Title: Homo sapiens LRRC7 Leucine-rich repeat-containing protein 7

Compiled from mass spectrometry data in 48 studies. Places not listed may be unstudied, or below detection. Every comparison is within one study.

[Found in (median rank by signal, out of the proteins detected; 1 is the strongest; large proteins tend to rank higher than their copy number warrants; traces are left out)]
  prefrontal cortex | rank 1000 of 8500 (1 study)
  hepatocyte spheroids | rank 650 of 3200 (1 study)
  IMR-90 cells | rank 1300 of 7500 (1 study)
  CA1 region of hippocampus | rank 1100 of 5300 (1 study)
  white matter | rank 1100 of 4700 (2 studies, 360 to 1800)
  hippocampus | rank 1300 of 4100 (4 studies, 880 to 1500)
  hippocampal graft (Homo sapiens with Mus musculus) | rank 1800 of 7600 (1 study)
  A549-ACE2 cells | rank 1500 of 4300 (1 study)
  motor cortex | rank 1300 of 3000 (1 study)
  SK-MEL-147 cells | rank 2500 of 8000 (1 study)
  cerebral cortex | rank 1900 of 4600 (4 studies, 220 to 3600)
  temporal cortex | rank 2300 of 4800 (2 studies, 2100 to 2400)
  perirhinal cortex | rank 2300 of 4900 (1 study)
  LPS141 cells | rank 3000 of 8200 (1 study)
  NCI-H2030 cells | rank 3100 of 7900 (1 study)
  entorhinal cortex | rank 2500 of 4800 (1 study)
  cortical organoids | rank 2900 of 6100 (1 study)
  premotor cortex | rank 2200 of 3700 (1 study)
  NCI-H1975 cells | rank 3300 of 7900 (1 study)
  HFF-1 cells | rank 2400 of 4000 (1 study)
  A431 cells | rank 3600 of 7900 (1 study)
  skeletal muscle | rank 3000 of 5100 (1 study)
  RCC4 cells | rank 3300 of 6300 (1 study)
  BLM cells | rank 3800 of 7700 (1 study)
  SK-MEL-2 cells | rank 3900 of 8000 (1 study)
  HFFF-TERT fibroblasts (Homo sapiens with human cytomegalovirus) | rank 3300 of 5800 (1 study)
  A549-ACE2 cells (Homo sapiens with Severe acute respiratory syndrome coronavirus 2) | rank 3100 of 4800 (1 study)
  HEK293 cells | rank 4000 of 7800 (4 studies, 380 to 6300)
  prostate cancer cells | rank 4600 of 9600 (1 study)
  iPSC-derived macrophages | rank 4600 of 9100 (1 study)
  MCF7 cells | rank 4500 of 8000 (2 studies, 4100 to 4900)
  fibroblasts | rank 4200 of 6800 (1 study)
  lymphoma cell lines | rank 4900 of 9100 (1 study)
  LNCaP AI cells | rank 4200 of 6700 (1 study)
  osteoblasts | rank 4400 of 7100 (1 study)
  giant cell tumor of bone cells | rank 4400 of 7000 (1 study)
  bone marrow mesenchymal stem cells | rank 4400 of 7100 (1 study)
  GAMG cells | rank 4600 of 7400 (1 study)
  osteosarcoma cells | rank 4500 of 7100 (1 study)
  colon organoids | rank 4800 of 7400 (1 study)
  HaCaT cells | rank 5100 of 8400 (1 study)
  N/TERT-1 keratinocytes | rank 4700 of 6900 (1 study)
  A549 cells | rank 5400 of 8200 (3 studies, 4500 to 5400)
  Mast97 cells | rank 5600 of 8700 (1 study)
  KCNR cells | rank 6100 of 8700 (1 study)

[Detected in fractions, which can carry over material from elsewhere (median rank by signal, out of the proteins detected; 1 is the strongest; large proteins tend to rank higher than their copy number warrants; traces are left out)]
  brain, sarkosyl-insoluble fraction | rank 200 of 2500 (1 study)
  angular gyrus, sarkosyl-insoluble fraction | rank 620 of 7500 (1 study)
  glioblastoma cells, mitochondria-associated membranes | rank 1500 of 7500 (1 study)

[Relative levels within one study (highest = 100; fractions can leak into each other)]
  SK-MEL-147 cells 100, LPS141 cells 76, NCI-H2030 cells 70, NCI-H1975 cells 66, down to Jurkat cells 33

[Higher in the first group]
  differentiated cells vs stem cells [differentiated epithelial cells of human colon organoids grown in vitro vs stem cells of human colon organoids grown in vitro]: 2-fold (n=3)
  cortical organoids (IDMA medium) vs undifferentiated iPSCs [10-week cortical organoids differentiated from human induced pluripotent stem cells vs human induced pluripotent stem cells (UCLiOO017-A-1 line)]: quantified only in IDMA organoid (n=3)
  cortical organoids (BrainPhys medium) vs undifferentiated iPSCs [10-week cortical organoids differentiated from human induced pluripotent stem cells vs human induced pluripotent stem cells (UCLiOO017-A-1 line)]: quantified only in BrainPhys organoid (n=3)
  day 90 vs day 60 [intact dorsal forebrain-enriched telencephalic organoids grown from human H9 embryonic stem cells]: 1.3-fold (n=3)

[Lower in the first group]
  YRDC knockdown vs control knockdown, both in high threonine medium [human GSC456 glioblastoma stem cells]: 1.6-fold (n=4)
  A-83-01 vs no inhibitor, both with TGFb [human LX2 hepatic stellate cells]: quantified only in TGFb (n=3)
  TBXT-inhibiting DARPin D4 vs control DARPin E3_5, both with IGFBP3 knockout [human UM-Chor1 chordoma cells expressing Cas9]: 4.1-fold (n=3)

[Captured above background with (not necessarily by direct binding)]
  RIPK2-miniTurbo pull-down vs GFP-miniTurbo, both DMSO [streptavidin pull-downs of miniTurbo proximity labelling in human Flp-In T-REx 293 cells]: 2.2-fold (n=3)

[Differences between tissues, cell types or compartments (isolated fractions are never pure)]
  late vs early endosomes, infected without amphotericin B [Homo sapiens A549 cells]: 1.5-fold lower (n=3)

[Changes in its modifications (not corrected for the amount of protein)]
  T570 phosphorylation (Q96NW7): 10% serum (10 min) vs untreated [human HaCaT cells]: 12-fold higher (n=4)